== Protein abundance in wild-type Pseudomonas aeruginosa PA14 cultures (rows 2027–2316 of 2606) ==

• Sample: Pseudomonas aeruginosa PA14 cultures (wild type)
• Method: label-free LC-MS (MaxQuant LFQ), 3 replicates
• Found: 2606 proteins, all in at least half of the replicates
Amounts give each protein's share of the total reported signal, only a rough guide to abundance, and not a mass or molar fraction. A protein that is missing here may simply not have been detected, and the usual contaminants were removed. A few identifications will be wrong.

2027. PA14_69440 [57 ppm]
2028. PA14_15700, Putative amino acid permease [57 ppm]
2029. rsmJ, Ribosomal RNA small subunit methyltransferase J [57 ppm]
2030. PA14_28895, Protein kinase domain-containing protein [56 ppm]
2031. PA14_61960, Uncharacterized protein [56 ppm]
2032. PA14_09540 [56 ppm]
2033. PA14_70830 [56 ppm]
2034. PA14_21180, Putative 3-hydroxyisobutyrate dehydrogenase [56 ppm]
2035. PA14_11750, Probable acetyltransferase [56 ppm]
2036. PA14_53020 [56 ppm]
2037. PA14_08340 [56 ppm]
2038. PA14_09940 [56 ppm, found in 2 of 3]
2039. PA14_03700 [56 ppm]
2040. PA14_71750, Putative transcriptional regulator, LysR family [56 ppm]
2041. PA14_31470, Putative acyl-CoA synthetases (AMP-forming) [56 ppm, found in 2 of 3]
2042. PA14_62810 [56 ppm]
2043. PA14_19870 [56 ppm]
2044. PA14_24230, Calcineurin-like phosphoesterase domain-containing protein [55 ppm]
2045. PA14_66140, Uncharacterized protein [55 ppm]
2046. PA14_15070 [55 ppm]
2047. PA14_34030, Type VI secretion system tube protein Hcp [55 ppm, found in 2 of 3]
2048. PA14_66210 [55 ppm]
2049. PA14_06840 [55 ppm, found in 2 of 3]
2050. tyrS, Tyrosine--tRNA ligase [55 ppm]
2051. PA14_52740 [55 ppm, found in 2 of 3]
2052. PA14_61130, Putative cytochrome c [55 ppm]
2053. PA14_22050 [55 ppm]
2054. PA14_37270 [55 ppm]
2055. PA14_20740 [55 ppm]
2056. PA14_65450 [55 ppm]
2057. PA14_22940 [55 ppm, found in 2 of 3]
2058. PA14_01500, Putative transcriptional regulator [55 ppm]
2059. PA14_32950, Amidohydrolase 3 domain-containing protein [55 ppm, found in 2 of 3]
2060. PA14_28000, Lipoprotein [55 ppm]
2061. miaA, tRNA dimethylallyltransferase [55 ppm]
2062. PA14_11410 [54 ppm]
2063. PA14_00110 [54 ppm]
2064. PA14_57030, Putative membrane protein [54 ppm]
2065. PA14_24940, Putative oxidase [54 ppm]
2066. PA14_21130, Putative outer membrane lipoprotein [53 ppm]
2067. PA14_26500 [53 ppm, found in 2 of 3]
2068. PA14_68090, Arginine ABC transporter permease protein ArtM [53 ppm, found in 2 of 3]
2069. PA14_56810, Putative lemA-like protein [53 ppm]
2070. kynA, Tryptophan 2,3-dioxygenase [53 ppm]
2071. trmD, tRNA (guanine-N(1)-)-methyltransferase [53 ppm]
2072. PA14_60300 [53 ppm, found in 2 of 3]
2073. PA14_57910 [53 ppm, found in 2 of 3]
2074. PA14_69570 [53 ppm]
2075. PA14_00070, D,D-heptose 1,7-bisphosphate phosphatase [53 ppm, found in 2 of 3]
2076. PA14_08430, Uncharacterized AAA domain-containing protein ycf46 [53 ppm]
2077. PA14_47760 [53 ppm]
2078. PA14_09790, Putative transcriptional regulator [52 ppm]
2079. PA14_59550, Uncharacterized protein [52 ppm]
2080. PA14_49400, Uncharacterized protein [52 ppm]
2081. PA14_42310 [52 ppm]
2082. PA14_41575 [52 ppm, found in 2 of 3]
2083. PA14_10630 [52 ppm]
2084. PA14_68850 [51 ppm]
2085. PA14_23810, Putative aspartate-semialdehyde dehydrogenase [51 ppm, found in 2 of 3]
2086. PA14_33860 [51 ppm]
2087. PA14_40350, Putative DNA helicase [51 ppm]
2088. PA14_19310, Putative transmembrane protein [51 ppm]
2089. PA14_45380 [51 ppm]
2090. PA14_16220 [51 ppm]
2091. PA14_13030 [51 ppm]
2092. PA14_16890, Putative auxiliary component of ABC transporter [51 ppm]
2093. PA14_34660 [51 ppm]
2094. PA14_06040, Retropepsin-like aspartic endopeptidase domain-containing protein [51 ppm, found in 2 of 3]
2095. PA14_70570 [51 ppm]
2096. hisI, Phosphoribosyl-AMP cyclohydrolase [51 ppm]
2097. PA14_27980 [51 ppm]
2098. PA14_21830, DUF1232 domain-containing protein [51 ppm]
2099. PA14_50980 [50 ppm]
2100. PA14_65960 [50 ppm]
2101. PA14_29230, Putative hydrolase [50 ppm]
2102. PA14_00760, Transmembrane protein [50 ppm, found in 2 of 3]
2103. PA14_46620, Putative pyridine nucleotide-disulphide oxidoreductase [50 ppm]
2104. PA14_45520, Putative plasmid partitioning protein [50 ppm]
2105. PA14_06060 [50 ppm]
2106. PA14_24330, Putative export protein [50 ppm]
2107. PA14_12060 [50 ppm]
2108. PA14_29410, Putative serine/threonine dehydratase [50 ppm]
2109. PA14_23650 [50 ppm]
2110. PA14_02250 [50 ppm]
2111. PA14_61670 [49 ppm]
2112. PA14_18720 [49 ppm, found in 2 of 3]
2113. PA14_19740, Putative enoyl CoA-hydratase/isomerase family protein [49 ppm]
2114. PA14_39280 [49 ppm]
2115. PA14_16600, Putative hydrolase, alpha/beta family [49 ppm]
2116. PA14_48090 [49 ppm]
2117. pdxY, Pyridoxal kinase PdxY [49 ppm]
2118. PA14_40030, Putative enzyme [49 ppm]
2119. PA14_20290 [49 ppm, found in 2 of 3]
2120. PA14_27140, Putative ABC transporter, permease protein [49 ppm, found in 2 of 3]
2121. PA14_00925, OmpA-like domain-containing protein [49 ppm]
2122. PA14_14960 [48 ppm]
2123. PA14_16440 [48 ppm]
2124. PA14_32410 [48 ppm]
2125. PA14_66150, GNAT family N-acetyltransferase [48 ppm]
2126. PA14_21320, Putative lysophospholipase [48 ppm]
2127. PA14_04510, G domain-containing protein [48 ppm]
2128. PA14_19210, Putative dihydrofolate reductase [48 ppm, found in 2 of 3]
2129. PA14_08540, Putative metallopeptidase [48 ppm]
2130. PA14_15810 [48 ppm]
2131. PA14_41820 [48 ppm]
2132. PA14_41630 [48 ppm]
2133. PA14_60290 [48 ppm]
2134. PA14_07200, Uncharacterized protein [47 ppm]
2135. PA14_06620, 3-methylmercaptopropionyl-CoA dehydrogenase [47 ppm]
2136. PA14_33680 [47 ppm, found in 2 of 3]
2137. PA14_68230, C4-dicarboxylate transport sensor protein DctB [47 ppm]
2138. sutA, Transcriptional regulator SutA [47 ppm]
2139. PA14_55710, Putative lipoate-protein ligase [47 ppm]
2140. PA14_44830, Putative polysaccharide deacetylase [47 ppm]
2141. PA14_02910, Putative transcriptional regulator, IclR family [47 ppm]
2142. PA14_58090, YhdP central domain-containing protein [47 ppm]
2143. cmoB, tRNA U34 carboxymethyltransferase [47 ppm]
2144. PA14_48710, DUF1857 family protein [47 ppm, found in 2 of 3]
2145. PA14_68680 [47 ppm]
2146. PA14_23950, Putative short-chain dehydrogenase [47 ppm]
2147. PA14_43710, Putative methyl-accepting chemotaxis transducer [47 ppm]
2148. PA14_68955, Probable FAD-dependent oxidoreductase [47 ppm]
2149. PA14_13610, Putative permease component of an ABC-type transpo [47 ppm]
2150. PA14_01040, Putative secretion protein [47 ppm]
2151. PA14_43520, DUF4892 domain-containing protein [47 ppm]
2152. hchA, Protein/nucleic acid deglycase HchA [46 ppm, found in 2 of 3]
2153. PA14_04730, Glutathione hydrolase proenzyme [46 ppm]
2154. PA14_28730, Putative transcriptional regulator [46 ppm]
2155. PA14_63070 [46 ppm]
2156. PA14_61010, DUF465 domain-containing protein [46 ppm, found in 2 of 3]
2157. PA14_26610, Anti-sigma factor SbrR [46 ppm]
2158. PA14_50110 [46 ppm]
2159. PA14_29390, Uncharacterized protein [46 ppm]
2160. PA14_69280, UPF0178 protein PA14_69280 [46 ppm]
2161. PA14_57180, Corrinoid adenosyltransferase [46 ppm]
2162. PA14_22570 [46 ppm]
2163. PA14_32780, POTRA domain-containing protein [46 ppm]
2164. thiC, Phosphomethylpyrimidine synthase [46 ppm, found in 2 of 3]
2165. PA14_13600, Putative binding protein component of ABC transpor [46 ppm]
2166. msrB, Peptide methionine sulfoxide reductase MsrB [46 ppm]
2167. PA14_15020, DUF5629 domain-containing protein [46 ppm]
2168. PA14_08520 [46 ppm, found in 2 of 3]
2169. PA14_19620 [46 ppm, found in 2 of 3]
2170. PA14_67790, Putative membrane-bound metallopeptidase [45 ppm]
2171. PA14_34630 [45 ppm]
2172. PA14_63010 [45 ppm]
2173. aat, Leucyl/phenylalanyl-tRNA--protein transferase [45 ppm]
2174. PA14_06970, Putative transcriptional regulator, Cro/CI family [45 ppm]
2175. PA14_47800 [45 ppm]
2176. PA14_35890, Putative aminotransferase [45 ppm]
2177. PA14_18080, Putative transcriptional regulator, TetR family [45 ppm]
2178. PA14_52460 [45 ppm]
2179. PA14_24310, Putative BNR/Asp-box repeat protein [45 ppm]
2180. PA14_57200, Putative glutathione S-transferase [45 ppm]
2181. xseB, Exodeoxyribonuclease 7 small subunit [45 ppm]
2182. PA14_00290 [44 ppm, found in 2 of 3]
2183. PA14_51190, Thiolase C-terminal domain-containing protein [44 ppm]
2184. mobA, Molybdenum cofactor guanylyltransferase [44 ppm]
2185. PA14_72870, Putative glutamate-1-semialdehyde aminotransferase [44 ppm]
2186. PA14_16930 [44 ppm, found in 2 of 3]
2187. PA14_41800, Putative transcriptional regulator [44 ppm]
2188. PA14_58580, PKHD-type hydroxylase PA14_58580 [43 ppm]
2189. PA14_31060, Penicillinase repressor [43 ppm, found in 2 of 3]
2190. PA14_61640 [43 ppm]
2191. PA14_51480, HPt domain-containing protein [43 ppm]
2192. PA14_32610 [43 ppm]
2193. PA14_67240 [43 ppm]
2194. PA14_48020, Delta(1)-pyrroline-2-carboxylate/Delta(1)-piperideine-2-carboxylate reductase [43 ppm]
2195. PA14_67710 [43 ppm]
2196. PA14_56130, Protein-glutamine gamma-glutamyltransferase-like C-terminal domain-containing protein [43 ppm]
2197. PA14_58030 [43 ppm]
2198. rsgA, Small ribosomal subunit biogenesis GTPase RsgA [43 ppm]
2199. PA14_03610 [43 ppm]
2200. PA14_24970, Probable lipid kinase YegS-like [43 ppm]
2201. PA14_24610, Putative hydrolase [43 ppm]
2202. PA14_19130 [43 ppm, found in 2 of 3]
2203. PA14_69925 [43 ppm]
2204. PA14_02230 [43 ppm]
2205. PA14_21070, Putative MerR-family transcriptional regulator [43 ppm]
2206. PA14_31920 [43 ppm]
2207. hisE, Phosphoribosyl-ATP pyrophosphatase [42 ppm]
2208. PA14_69910 [42 ppm]
2209. PA14_66720 [42 ppm]
2210. PA14_12990, Probable choline transporter [42 ppm]
2211. PA14_50330, Methyltransferase domain-containing protein [42 ppm]
2212. PA14_57170, histidine kinase [42 ppm]
2213. PA14_34500, Putative ATP-binding component of ABC transporter [42 ppm]
2214. PA14_66880 [42 ppm]
2215. PA14_56840, Putative thiol oxidoreductase [42 ppm]
2216. PA14_34810 [41 ppm]
2217. PA14_47090, Serine protease [41 ppm, found in 2 of 3]
2218. glsA, Glutaminase [41 ppm]
2219. PA14_25910, Putative lipase [41 ppm]
2220. PA14_72720 [41 ppm]
2221. PA14_71930 [41 ppm]
2222. PA14_52380, Cytochrome b561 [41 ppm]
2223. PA14_68640, Retropepsin-like aspartic endopeptidase domain-containing protein [41 ppm, found in 2 of 3]
2224. PA14_58660 [41 ppm, found in 2 of 3]
2225. PA14_54000 [41 ppm]
2226. PA14_64740 [41 ppm]
2227. tatB, Sec-independent protein translocase protein TatB [41 ppm, found in 2 of 3]
2228. PA14_04290, Putative integral membrane protein [41 ppm]
2229. PA14_35800, Three-Cys-motif partner protein TcmP [41 ppm]
2230. PA14_17900 [41 ppm]
2231. cca, Multifunctional CCA protein [40 ppm]
2232. plsX, Phosphate acyltransferase [40 ppm]
2233. lpxH, UDP-2,3-diacylglucosamine hydrolase [40 ppm]
2234. PA14_25590, Putative hydrolase [40 ppm]
2235. PA14_70690 [40 ppm]
2236. cas1, CRISPR-associated endonuclease Cas1 [40 ppm]
2237. PA14_36270, Putative 3-hydroxyisobutyrate dehydrogenase [40 ppm, found in 2 of 3]
2238. PA14_04430, NRDE family protein [40 ppm]
2239. PA14_19700, Putative class II aldolase/adducin domain protein [40 ppm, found in 2 of 3]
2240. PA14_02140, ATP-binding protein [40 ppm]
2241. PA14_22270, Possible recombinase [40 ppm]
2242. PA14_01440, 2-hydroxychromene-2-carboxylate isomerase [40 ppm]
2243. PA14_33420, Putative hydrolase [40 ppm]
2244. PA14_17010 [40 ppm]
2245. PA14_62430, SecDF P1 head subdomain domain-containing protein [39 ppm]
2246. PA14_66560 [39 ppm]
2247. PA14_27490, Uncharacterized protein [39 ppm]
2248. mltF, Membrane-bound lytic murein transglycosylase F [39 ppm]
2249. PA14_21700, histidine kinase [39 ppm]
2250. PA14_14510 [38 ppm]
2251. PA14_68530, Putative 3-hydroxyacyl-CoA dehydrogenase, NAD binding domain [38 ppm]
2252. bioD, ATP-dependent dethiobiotin synthetase BioD [38 ppm]
2253. PA14_26940, CHAD domain-containing protein [38 ppm]
2254. PA14_25360 [38 ppm]
2255. PA14_53290 [38 ppm]
2256. PA14_14160, Chloramphenicol acetyltransferase [38 ppm]
2257. PA14_45940 [38 ppm]
2258. PA14_03010, Putative transcriptional regulator, TetR family [38 ppm]
2259. PA14_28840, Putative helicase [38 ppm]
2260. PA14_25270 [38 ppm, found in 2 of 3]
2261. nqrB, Na(+)-translocating NADH-quinone reductase subunit B [38 ppm, found in 2 of 3]
2262. PA14_21960, Putative ABC transporter, periplasmic substrate-binding protein [38 ppm]
2263. PA14_22830 [38 ppm, found in 2 of 3]
2264. PA14_11940, Lon N-terminal domain-containing protein [37 ppm, found in 2 of 3]
2265. PA14_26280, Putative chemotaxis transducer [37 ppm]
2266. PA14_29730, Putative two-component response regulator [37 ppm]
2267. PA14_45150, Putative transcriptional regulator [37 ppm]
2268. PA14_27200, Protein-arginine rhamnosyltransferase [37 ppm]
2269. PA14_12110, UPF0250 protein PA14_12110 [37 ppm]
2270. PA14_43300, Putative esterase [37 ppm]
2271. PA14_42230 [37 ppm, found in 2 of 3]
2272. PA14_64510 [37 ppm]
2273. PA14_21210, Phosphoethanolamine transferase EptA [37 ppm]
2274. PA14_56620, Putative transcriptional regulator [37 ppm]
2275. PA14_58540 [37 ppm]
2276. hscB, Co-chaperone protein HscB homolog [36 ppm, found in 2 of 3]
2277. PA14_40440, Putative transcriptional regulator, LysR family [36 ppm, found in 2 of 3]
2278. cysH, Adenosine 5'-phosphosulfate reductase [36 ppm]
2279. PA14_72000 [36 ppm, found in 2 of 3]
2280. PA14_36740 [36 ppm]
2281. PA14_16200, phospholipase D [36 ppm]
2282. phnC2, Phosphonates import ATP-binding protein PhnC 2 [36 ppm]
2283. PA14_28880, Uncharacterized protein [36 ppm]
2284. PA14_09850 [36 ppm]
2285. PA14_63360, Putative peroxiredoxin [36 ppm]
2286. PA14_61440, Secreted protein [36 ppm, found in 2 of 3]
2287. PA14_63880, Putative transcriptional regulator [36 ppm, found in 2 of 3]
2288. PA14_29740, histidine kinase [36 ppm]
2289. PA14_00770, Putative phosphatase [35 ppm, found in 2 of 3]
2290. PA14_67620, Secreted protein [35 ppm]
2291. ispE, 4-diphosphocytidyl-2-C-methyl-D-erythritol kinase [35 ppm, found in 2 of 3]
2292. PA14_45440, Laccase domain-containing protein [35 ppm]
2293. PA14_36020, Paraquat-inducible protein B [35 ppm, found in 2 of 3]
2294. PA14_14300, Putative zinc-binding oxidoreductase [35 ppm]
2295. PA14_59190, Uncharacterized protein [35 ppm, found in 2 of 3]
2296. PA14_67410, HutD family protein [35 ppm]
2297. PA14_07170 [35 ppm, found in 2 of 3]
2298. PA14_06710 [35 ppm]
2299. hutU, Urocanate hydratase [35 ppm]
2300. PA14_15930 [34 ppm]
2301. PA14_42270 [34 ppm, found in 2 of 3]
2302. PA14_34330, Putative transmembrane protein [34 ppm, found in 2 of 3]
2303. PA14_53120, TenA family transcriptional regulator [34 ppm]
2304. PA14_58870 [34 ppm]
2305. PA14_09680, histidine kinase [34 ppm]
2306. PA14_14130, SnoaL-like domain-containing protein [34 ppm]
2307. PA14_31030, Putative cation efflux system protein [34 ppm]
2308. PA14_07330, DUF805 domain-containing protein [34 ppm]
2309. PA14_56090, Transmembrane protein [34 ppm, found in 2 of 3]
2310. PA14_70760 [34 ppm]
2311. PA14_13940, Putative S-type pyocin protein [34 ppm]
2312. PA14_17940 [33 ppm, found in 2 of 3]
2313. PA14_00890, Putative serine/threonine phosphoprotein phosphatase [33 ppm]
2314. PA14_46490 [33 ppm, found in 2 of 3]
2315. PA14_40390 [33 ppm]
2316. PA14_15790 [33 ppm]